**Escherichia coli damX – Cell division protein DamX**

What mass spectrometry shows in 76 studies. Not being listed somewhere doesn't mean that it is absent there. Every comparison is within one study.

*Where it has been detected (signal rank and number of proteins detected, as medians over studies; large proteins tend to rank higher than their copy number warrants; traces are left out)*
- cultured cells (Escherichia coli with Escherichia virus T7) — rank 410 of 2700 (1 study)
- biofilm — rank 580 of 2100 (2 studies, 420 to 750)
- cultured cells — rank 570 of 1700 (64 studies, middle half 360 to 720)
- cultured cells (Escherichia coli with Eggerthella lenta) — rank 510 of 1300 (1 study)
- cultured cells (Escherichia coli with Escherichia phage hildybeyeler) — rank 800 of 2400 (1 study)
- cultured cells (Escherichia coli with Piromyces finnis) — rank 760 of 1600 (1 study)
- SNU-C5 cells (Homo sapiens with Escherichia coli) — rank 4900 of 9100 (1 study)

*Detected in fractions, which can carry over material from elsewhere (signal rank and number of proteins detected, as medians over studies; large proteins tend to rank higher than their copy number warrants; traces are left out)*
- cultured cells, membrane vesicles, gradient fraction 5 — rank 58 of 2000 (1 study)
- cultured cells, membrane vesicles, gradient fraction 4 — rank 58 of 2000 (1 study)
- cultured cells, membrane vesicles, gradient fraction 6 — rank 78 of 2000 (1 study)
- cultured cells, membrane vesicles, gradient fraction 3 — rank 72 of 1600 (1 study)
- cultured cells, membranes — rank 94 of 1600 (2 studies, 84 to 100)
- cultured cells, membrane vesicles, gradient fraction 7 — rank 110 of 2000 (1 study)
- cultured cells, 50S ribosomal particles — rank 100 of 860 (1 study)
- cultured cells, 40S particles — rank 120 of 1000 (1 study)
- cultured cells, Tris/SDS-soluble fraction — rank 93 of 650 (1 study)
- cultured cells, membrane vesicles, gradient fraction 11 — rank 160 of 1900 (1 study)
- cultured cells, Tris/Triton X-100-soluble fraction — rank 110 of 820 (1 study)
- cultured cells, 20S particles — rank 140 of 1100 (1 study)
- cultured cells, membrane vesicles, gradient fraction 8 — rank 220 of 2000 (1 study)
- cultured cells, 30S ribosomal particles — rank 160 of 1000 (1 study)
- cultured cells, insoluble fraction — rank 300 of 2000 (2 studies, 160 to 440)
- cultured cells, protein aggregates — rank 360 of 2400 (1 study)
- cultured cells, OOPS interphase — rank 260 of 1100 (1 study)

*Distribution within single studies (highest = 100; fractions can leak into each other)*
- fractions of cultured cells: membrane vesicles, gradient fraction 4 100, membrane vesicles, gradient fraction 5 81, membrane vesicles, gradient fraction 3 80, membrane vesicles, gradient fraction 6 65, down to membrane vesicles 32
- fractions of cultured cells: Tris/SDS-soluble fraction 100, Tris/Triton X-100-soluble fraction 93, Tris-soluble fraction 2

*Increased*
- soft HA gel (44 Pa) vs stiffer HA gel (2 kPa), in Escherichia coli K-12 cells adhered for 3 h to hyaluronic acid hydrogels: 3.5-fold (n=3)
- periplasmic hGH production (Hbp signal peptide) vs empty vector, in Escherichia coli W3110 Δrha cells carrying a rhamnose-inducible expression vector, grown in LB: 2.2-fold (n=3)
- periplasmic hGH production (OmpA signal peptide) vs empty vector, in Escherichia coli W3110 Δrha cells carrying a rhamnose-inducible expression vector, grown in LB: 2.1-fold (n=3)
- 90 min outgrowth vs stationary phase (0 min), in Escherichia coli K-12 cells growing in LB: 3.6-fold (n=2)
- tsp deletion vs wild type, in Escherichia coli K-12 MG1655 cells in late stationary phase LB culture: 2-fold (n=3)
- EPEC-0 infection (2 h) vs uninfected, in human SNU-C5 colorectal cancer cells: 4.7-fold (n=2)
- EPEC-1 infection (2 h) vs uninfected, in human SNU-C5 colorectal cancer cells: 20-fold (n=2)
- EPEC-2 infection (2 h) vs uninfected, in human SNU-C5 colorectal cancer cells: 17-fold (n=2)
- EPEC-1 TirAA infection (2 h) vs uninfected, in human SNU-C5 colorectal cancer cells: 25-fold (n=2)

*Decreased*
- combined ettA, uup, yheS and ybiT deletion vs wild type, in Escherichia coli BW25113 total proteome: 1.9-fold (n=2)

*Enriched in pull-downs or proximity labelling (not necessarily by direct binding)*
- His-tagged SecYEG pull-down vs untagged SecYEG control, without cross-linking, in TALON pull-downs of membrane extracts from Escherichia coli BL21 cells overexpressing SecYEG: 40-fold (n=4)

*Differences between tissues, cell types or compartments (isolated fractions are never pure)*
- Tris/Triton X-100-soluble fraction vs Tris-soluble fraction, in Escherichia coli K-12 MG1655 cells grown in LB to early stationary phase: 76-fold higher (n=3)
- Tris/SDS-soluble fraction vs Tris-soluble fraction, in Escherichia coli K-12 MG1655 cells grown in LB to early stationary phase: 55-fold higher (n=3)